# Mus musculus MMS19 nucleotide excision repair protein homolog (Mms19) [Q9D071]

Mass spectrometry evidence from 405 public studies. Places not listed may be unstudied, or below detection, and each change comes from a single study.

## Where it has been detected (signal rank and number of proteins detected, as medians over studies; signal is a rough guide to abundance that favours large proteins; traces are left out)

* MII oocytes — no. 490 of 5200 (3 studies, 460 to 1300)
* B16-F10 cells — no. 590 of 7400 (1 study)
* fetal liver HSPCs — no. 490 of 3800 (1 study)
* 2-cell embryo — no. 460 of 1800 (2 studies, 440 to 470)
* germinal vesicle oocytes — no. 700 of 3800 (2 studies, 580 to 810)
* late 2-cell embryo — no. 890 of 5200 (2 studies, 410 to 1400)
* 1-cell embryo — no. 570 of 2000 (2 studies, 520 to 610)
* metaphase II oocytes — no. 520 of 1600 (1 study)
* mini-oocytes — no. 1100 of 6000 (1 study)
* embryo head — no. 1200 of 7400 (1 study)
* 4-cell embryo — no. 580 of 1700 (4 studies, 530 to 1300)
* late 1-cell embryo — no. 1000 of 5200 (2 studies, 560 to 1500)
* 8-cell embryo — no. 630 of 1900 (4 studies, 520 to 1300)
* oocytes and preimplantation embryos — no. 740 of 2600 (1 study)
* gastruloids — no. 1100 of 5000 (1 study)
* full-grown oocytes — no. 860 of 3200 (2 studies, 790 to 930)
* iKras PDAC cells — no. 1100 of 5100 (1 study)
* NSC-34 cells — no. 1200 of 6300 (1 study)
* Ba/F3 cells — no. 1100 of 4900 (3 studies, 1100 to 1300)
* AML cells — no. 1200 of 5600 (1 study)
* activated CD4+ T cells — no. 1100 of 4600 (2 studies, 940 to 1300)
* LLC cells — no. 1300 of 5500 (1 study)
* embryo — no. 1300 of 5400 (2 studies, 820 to 1800)
* blastocyst — no. 1200 of 4200 (3 studies, 1200 to 2600)
* activated B cells — no. 1700 of 7800 (2 studies, 1100 to 2200)
* ML-1 cells — no. 1600 of 7000 (1 study)
* N9 microglia — no. 1500 of 6300 (1 study)
* preosteoclasts — no. 1500 of 5600 (1 study)
* oocytes — no. 900 of 2000 (7 studies, 430 to 1700)
* LM3 cells — no. 1500 of 5800 (1 study)
* AML12 cells — no. 1300 of 4100 (3 studies, 1200 to 2400)
* cortical astrocytes — no. 1700 of 6500 (1 study)
* lacrimal gland — no. 790 of 1500 (1 study)
* cortical neurons (Mus musculus with West Nile virus) — no. 1500 of 4800 (1 study)
* posterior presomitic mesoderm — no. 1900 of 7400 (1 study)
* glomeruli — no. 2200 of 9700 (1 study)
* γδT17 cells — no. 1700 of 6100 (1 study)
* morula — no. 1100 of 2400 (4 studies, 610 to 2000)
* fibroblasts — no. 1800 of 6400 (2 studies, 1500 to 2100)
* head — no. 1700 of 5800 (1 study)
* hepatocellular carcinoma tumor — no. 750 of 1100 (1 study)
* bEnd.3 cells — no. 1700 of 5300 (2 studies, 1500 to 1900)
* B cells — no. 1900 of 6800 (2 studies, 810 to 3000)
* cytotoxic T cells — no. 1900 of 6600 (5 studies, 1800 to 2500)
* MH22a cells — no. 1900 of 6300 (1 study)
* ileum — no. 1900 of 6100 (1 study)
* podocytes — no. 2100 of 7400 (1 study)
* spinal cord macrophages — no. 2200 of 8400 (1 study)
* blood progenitor cells — no. 2200 of 8300 (1 study)
* B16 cells — no. 1800 of 5600 (1 study)
* primary neurons — no. 2400 of 9200 (1 study)
* midbrain — no. 1800 of 5100 (1 study)
* muscle stem cells — no. 2100 of 6900 (1 study)
* embryonic cerebral cortex — no. 2000 of 6200 (2 studies, 1400 to 2600)
* somites — no. 2200 of 7500 (1 study)
* immortalized bone marrow-derived macrophages — no. 1800 of 5100 (3 studies, 1200 to 3400)
* bone marrow-derived macrophages — no. 2000 of 6200 (8 studies, middle half 1700 to 2300)
* anterior presomitic mesoderm — no. 2200 of 7500 (1 study)
* cortex — no. 2100 of 6700 (1 study)
* Th2 cells — no. 2200 of 7200 (2 studies, 1500 to 2800)
* distal colon — no. 2000 of 6000 (1 study)
* proximal colon — no. 2000 of 5900 (1 study)
* MutuDC cells — no. 2100 of 6400 (1 study)
* bone marrow pro/pre-B cells — no. 1700 of 4200 (1 study)
* pluripotent stem cells — no. 2200 of 7000 (1 study)
* neocortex — no. 1900 of 5100 (1 study)
* thymus — no. 2400 of 7800 (3 studies, 2000 to 2900)
* embryonic stem cells — no. 1900 of 5000 (21 studies, middle half 1400 to 2600)
* thalamus — no. 2500 of 8800 (1 study)
* T cells — no. 2200 of 6100 (3 studies, 2100 to 2600)
* prefrontal cortex — no. 2200 of 6300 (2 studies, 2200 to 2300)
* neural stem cells — no. 2200 of 6000 (2 studies, 900 to 3400)
* pancreas — no. 2400 of 7400 (2 studies, 1600 to 3300)
* naive CD4+ T cells — no. 1900 of 4500 (1 study)
* skin fibroblasts — no. 2100 of 5400 (1 study)
* cardiac endothelial cells — no. 1300 of 2100 (1 study)
* liver endothelial cells — no. 1800 of 4100 (1 study)
* colon (Mus musculus with Citrobacter rodentium) — no. 2000 of 4700 (1 study)
* lymph node T cells — no. 2400 of 7000 (1 study)
* spleen — no. 2500 of 7500 (9 studies, middle half 2200 to 3600)
* lung tumor — no. 2000 of 5000 (2 studies, 2000 to 2100)
* C2C12 cells — no. 2300 of 6100 (2 studies, 2000 to 2500)
* embryonic fibroblasts — no. 2300 of 6400 (17 studies, middle half 1800 to 3200)
* pericytes — no. 2100 of 5000 (1 study)
* cancer-associated fibroblasts — no. 2200 of 5500 (1 study)
* bone marrow — no. 2600 of 7600 (2 studies, 1500 to 3600)
* epididymal white adipose tissue — no. 2300 of 6200 (3 studies, 2000 to 2900)
* immortalized macrophages — no. 2100 of 4900 (1 study)
* CD4+ T cells — no. 2500 of 7100 (7 studies, 1700 to 3400)
* spinal cord neural stem cells — no. 2200 of 5400 (1 study)
* NIH-3T3 cells — no. 2300 of 5800 (4 studies, 2000 to 2900)
* activated T cells — no. 1400 of 2300 (1 study)
* peripheral nerve — no. 1700 of 2900 (1 study)
* retinal progenitor cells — no. 2100 of 4700 (1 study)
* large intestine — no. 2600 of 7300 (1 study)
* forebrain — no. 2700 of 7600 (1 study)
* gonadal adipose tissue — no. 2500 of 6400 (1 study)
* cortical neurons — no. 2400 of 6000 (5 studies, 1700 to 3200)
* RAW264.7 cells — no. 2300 of 5300 (3 studies, 1400 to 3200)
* naive CD8+ T cells — no. 2200 of 4700 (2 studies, 2000 to 2300)
* kidney glomerulus — no. 2900 of 8800 (1 study)
* cultured microglia — no. 2600 of 7000 (1 study)
* hematopoietic progenitor cells — no. 2600 of 6600 (1 study)
* IMG microglial cells — no. 2800 of 7700 (2 studies, 2600 to 3100)
* stomach — no. 2800 of 7700 (2 studies, 2000 to 3700)
* hippocampal neurons — no. 2800 of 7300 (2 studies, 2500 to 3100)
* liver sinusoidal endothelial cells — no. 2600 of 6500 (1 study)
* CD8+ T cells — no. 2700 of 6700 (12 studies, middle half 2200 to 2900)
* small cell lung cancer cells — no. 2500 of 5700 (1 study)
* reprogrammed hepatocytes — no. 2100 of 3800 (1 study)
* colon epithelial cells — no. 2900 of 6800 (3 studies, 2200 to 3900)
* nucleus pulposus — no. 2300 of 4300 (1 study)
* calvarial osteoblasts — no. 2500 of 4800 (1 study)
* spleen T cells — no. 2100 of 3300 (1 study)
* lens — no. 2000 of 3200 (1 study)
* back skin — no. 2100 of 3600 (1 study)
* spleen B cells — no. 2800 of 5900 (2 studies, 2300 to 3300)
* small intestine — no. 2800 of 6000 (2 studies, 2500 to 3100)
* pancreatic epithelial cells — no. 2700 of 5400 (1 study)
* cortical cultures — no. 2400 of 4200 (1 study)
* microglia — no. 2800 of 6000 (8 studies, middle half 2300 to 3700)
* hippocampus — no. 2600 of 5000 (13 studies, middle half 2200 to 2800)
* liver — no. 2800 of 6000 (38 studies, middle half 2400 to 3300)
* retina — no. 2800 of 5900 (4 studies, 1700 to 4400)
* lung fibroblasts — no. 3100 of 7100 (1 study)
* spermatocytes — no. 3100 of 7000 (1 study)
* alveolar macrophages — no. 2300 of 4000 (1 study)
* BV-2 cells — no. 2900 of 6200 (3 studies, 2600 to 3500)
* lung — no. 3100 of 6800 (10 studies, middle half 2800 to 4000)
* T-cell blasts — no. 2400 of 4100 (1 study)
* mIMCD-3 cells — no. 2700 of 5100 (2 studies, 2500 to 2800)
* kidney — no. 2900 of 5800 (16 studies, middle half 2600 to 3500)
* nucleus accumbens — no. 2800 of 5400 (1 study)
* macrophages — no. 2800 of 5500 (2 studies, 2100 to 3500)
* cortico-hippocampal neurons — no. 2400 of 3800 (1 study)
* bone marrow neutrophils — no. 2500 of 4100 (2 studies, 2200 to 2700)
* visceral adipose tissue — no. 3600 of 8700 (1 study)
* marginal zone B cells — no. 2700 of 4900 (1 study)
* splenic marginal zone B cells — no. 2700 of 4900 (1 study)
* Hoxb8 progenitor cells — no. 2700 of 4800 (1 study)
* subcutaneous adipose tissue — no. 3600 of 8700 (1 study)
* intestinal organoids — no. 2800 of 5300 (2 studies, 2700 to 3000)
* gonadal white adipocytes — no. 3400 of 7600 (1 study)
* lung adenocarcinoma cells — no. 2900 of 5500 (1 study)
* bone marrow-derived dendritic cells — no. 2200 of 3200 (1 study)
* colon — no. 3600 of 8200 (4 studies, 3200 to 4100)
* neural retina — no. 3100 of 6200 (2 studies, 3100 to 3200)
* bone marrow inflammatory monocytes — no. 3200 of 6700 (1 study)
* cortical cultures (Mus musculus with Human alphaherpesvirus 1) — no. 2500 of 4100 (1 study)
* cultured hippocampal neurons — no. 2600 of 4400 (1 study)
* tenocytes — no. 3100 of 6200 (1 study)
* adipose tissue — no. 3200 of 6500 (1 study)
* cardiac outflow tract — no. 3200 of 6200 (1 study)
* dorsal root ganglion — no. 3600 of 7900 (3 studies, 3500 to 3800)
* MEF cells — no. 2900 of 5100 (1 study)
* spinal cord stem cell cultures — no. 2800 of 4900 (1 study)
* striatum — no. 3100 of 5700 (5 studies, 1600 to 4000)
* testis — no. 3500 of 7200 (5 studies, 1500 to 4500)
* heart left ventricle — no. 2900 of 5100 (2 studies, 2800 to 3100)
* cerebral cortex — no. 3300 of 6600 (7 studies, 1800 to 4500)
* pancreatic islets — no. 3800 of 8400 (3 studies, 2900 to 4000)
* BMA3.1A7 cells — no. 3100 of 5500 (1 study)
* blood myeloid cells — no. 3200 of 6000 (1 study)
* thoracic aorta — no. 3700 of 7900 (1 study)
* brain — no. 3200 of 6000 (24 studies, middle half 2600 to 3700)
* ovary — no. 3500 of 6900 (2 studies, 3200 to 3700)
* brain endothelial cells — no. 3600 of 7200 (1 study)
* natural killer cells — no. 2800 of 4600 (2 studies, 2600 to 3100)
* skeletal muscle — no. 3700 of 7500 (2 studies, 3300 to 4000)
* Th17 cells — no. 3300 of 6000 (1 study)
* subcutaneous white adipose tissue — no. 3400 of 6100 (3 studies, 2500 to 3700)
* forearm bone — no. 3400 of 6400 (1 study)
* sciatic nerve — no. 3200 of 5500 (6 studies, 1300 to 3500)
* MIN6 cells — no. 3300 of 5600 (2 studies, 1800 to 4800)
* bone marrow monocytes — no. 2800 of 4100 (1 study)
* round spermatids — no. 3400 of 6100 (2 studies, 3300 to 3500)
* cerebellum — no. 3600 of 7000 (2 studies, 3300 to 3900)
* kidney tubules — no. 3500 of 6600 (1 study)
* primary myoblasts — no. 3400 of 6000 (1 study)
* CGR8 cells — no. 3400 of 6000 (1 study)
* left ventricle — no. 3100 of 5000 (2 studies, 2900 to 3200)
* heart — no. 3200 of 5400 (6 studies, 2200 to 3900)
* kidney medullary cells — no. 2900 of 4200 (1 study)
* spermatogonia — no. 3400 of 5900 (2 studies, 3100 to 3700)
* right atrium — no. 3300 of 5500 (2 studies, 3000 to 3500)
* calvaria — no. 3000 of 4600 (1 study)
* CLU177 cells — no. 2800 of 4100 (1 study)
* hepatocytes — no. 3900 of 7700 (2 studies, 3800 to 4000)
* E0771 cells — no. 3500 of 6000 (1 study)
* soleus muscle — no. 3200 of 5000 (2 studies, 3100 to 3200)
* pelvis — no. 3500 of 6100 (1 study)
* left atrium — no. 3300 of 5300 (2 studies, 3000 to 3600)
* hypothalamus — no. 3600 of 6300 (3 studies, 3600 to 3700)
* Paneth cells (Mus musculus with Salmonella enterica) — no. 3100 of 4600 (1 study)
* peritoneal mast cells — no. 3200 of 4700 (1 study)
* Hepa 1-6 cells — no. 3700 of 6100 (2 studies, 3100 to 4300)
* femur — no. 3800 of 6200 (1 study)
* activated splenocytes — no. 3500 of 5000 (1 study)
* splenic red pulp macrophages — no. 3900 of 6400 (1 study)
* peritoneal macrophages — no. 4100 of 6800 (1 study)
* brown adipose tissue — no. 4100 of 6600 (2 studies, 3700 to 4500)
* hepatoma cells — no. 4800 of 8600 (1 study)
* pancreatic cancer cells — no. 4300 of 7100 (1 study)
* cardiomyocytes — no. 3900 of 5800 (2 studies, 3800 to 4000)
* Neuro-2a cells — no. 4400 of 7200 (2 studies, 4300 to 4600)
* J774A.1 cells — no. 4100 of 5900 (1 study)
* mast cells — no. 4300 of 6600 (1 study)
* intestine — no. 4700 of 7800 (2 studies, 4300 to 5100)
* diaphragm — no. 4200 of 6100 (1 study)

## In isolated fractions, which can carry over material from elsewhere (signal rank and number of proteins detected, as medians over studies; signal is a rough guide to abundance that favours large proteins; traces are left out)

* brain endothelial cells, extracellular vesicles — no. 330 of 4900 (1 study)
* cerebral cortex, cytosol — no. 790 of 8200 (1 study)
* hippocampus, cytosol — no. 810 of 7800 (1 study)
* cerebral cortex, synaptosomes — no. 1300 of 8100 (1 study)
* embryonic stem cells, nucleus — no. 1000 of 4200 (1 study)
* hippocampus, synaptosomes — no. 1600 of 8100 (1 study)
* stem cells, chromatin — no. 1200 of 4600 (1 study)
* small intestinal epithelial cells, cytosol — no. 1400 of 4900 (1 study)
* bone marrow, cytoplasm — no. 2000 of 7300 (1 study)
* cerebral cortex, synaptoneurosomes — no. 2500 of 8600 (1 study)

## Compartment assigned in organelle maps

* cytosol — E14TG2a cells
* cytoplasm — liver

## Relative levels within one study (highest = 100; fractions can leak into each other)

* 2-cell embryo 100, metaphase II oocytes 97, 1-cell embryo 96, 8-cell embryo 90, down to blastocyst 24
* 8-cell embryo 100, late 2-cell embryo 96, MII oocytes 96, 4-cell embryo 96, down to blastocyst 43
* kidney 100, spleen 84, bone marrow 71, liver 63, down to gonadal adipose tissue 39
* dorsal root ganglion 100, sciatic nerve 98, dorsal spinal cord 74, paw skin 46
* fractions of neural stem cells: cytosol 100, whole 61, nucleus 17
* fractions of 4T1 cells: large extracellular vesicles 100, blebbisomes 78, small extracellular vesicles 67, 2800 g pellet 32, down to motile vesicles 13

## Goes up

* mTOR inhibitor (5 days) vs normal E4.5 — single pre-implantation mouse embryos — 1.9× (n=4)
* Beng50 vs untreated, wild-type cells — cultured mouse cells with wild-type ZNG1 — 1.6× (n=4)
* day 3 vs day 0 of reprogramming, CYLD-deficient — mouse embryonic fibroblasts and early iPSC colonies during reprogramming with Yamanaka factors — 1.6× (n=3)
* ethanol vs untreated, in wild-type cells — mouse kidney medullary (KM) cells — 3.5× (n=3)
* ethanol vs untreated, in Bbs4 knockout cells — mouse kidney medullary (KM) cells — 2.7× (n=3)
* hepatocyte-specific Atg7 knockout vs control — cytoplasmic fraction of livers from 3-month-old C57BL/6 mice — 1.9×
* hepatocyte Atg7 knockout with p62 S351A vs control — cytoplasmic fraction of livers from 3-month-old C57BL/6 mice — 1.7×
* Ndufs4 knockout vs non-targeting control — allograft tumors of mouse melanoma cells grown in C57BL/6 mice — 1.3× (n=4)

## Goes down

* activated vs naive — primary B cells from mouse lymph nodes — 1.7× (n=3)
* blastocyst vs full-grown oocyte — blastocysts from C57BL/6J female x PWK/PhJ male mice, cultured in vitro from 8-cell embryos vs full-grown oocytes of C57BL/6J female mice — 3.9× (n=2)
* wild-type C. rodentium-attached cells (6 dpi) vs uninfected — EpCAM+ colonic epithelial cells sorted from distal colon of C57BL/6 mice — 1.6× (n=3)
* CRM12 C. rodentium-attached cells (6 dpi) vs uninfected — EpCAM+ colonic epithelial cells sorted from distal colon of C57BL/6 mice — 1.7× (n=3)
* 6-AN/Cys@ZIF-8 (24 h) vs untreated — mouse Hepa1-6 hepatoma cells — 1.8× (n=4)
* cisplatin-treated alveolar lesions vs vehicle-treated central lesions — microdissected small cell lung cancer tumor areas from formalin-fixed lungs of RPF genetically engineered mice — 7.5× (n=3)
* IgE and IL-4 vs untreated — cultured primary mouse mast cells — 1.5× (n=4)
* 4F mini-oocytes (day 21) vs in vivo fully grown oocytes — oocyte-like cells (mini-oocytes) induced in culture from mouse embryonic stem cells vs fully grown oocytes collected from ovaries of mice — 1.5× (n=3)

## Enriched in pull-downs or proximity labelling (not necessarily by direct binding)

* ATG7(2) pull-down vs empty vector pull-down — anti-FLAG pull-downs from Atg7 knockout mouse embryonic fibroblasts — quantified only in ATG7(2) bait (n=3)
* R3 peptide pull-down vs A3 control peptide pull-down — pull-downs with biotinylated peptides from sciatic nerve axoplasm of mice — quantified only in R3 peptide (n=3)

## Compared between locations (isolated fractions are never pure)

* MoVes vs small EVs — extracellular vesicles from mouse 4T1 breast cancer cells — 4.6× lower (n=3)
* MoVes vs large EVs — extracellular vesicles from mouse 4T1 breast cancer cells — 8.8× lower (n=3)
* kidney vs liver, ZT7 — Mus musculus nuclear extract — 1.7× lower (n=3)
* lung vs liver, ZT7 — Mus musculus nuclear extract — 1.5× lower (n=3)
* nucleus vs whole cell input — mouse neural stem cells — 3.6× lower (n=4)
* nucleus vs cytosol — mouse neural stem cells — 5.9× lower (n=4)
* right atrium vs right ventricle — heart tissue of mice — 1.7× higher (n=3)